# RAX1, Rax1p, Candida albicans

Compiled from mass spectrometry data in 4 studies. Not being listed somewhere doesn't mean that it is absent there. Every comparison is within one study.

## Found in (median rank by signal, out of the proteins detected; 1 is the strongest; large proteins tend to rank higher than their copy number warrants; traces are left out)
• cultured cells: #2400 of 3900 (2 studies)
• bone marrow-derived macrophages (Mus musculus with Candida albicans): #6300 of 9300 (1 study)

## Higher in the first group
• Lee medium vs YNB minimal medium [Candida albicans SC5314 cells]: 9.6x (n=4)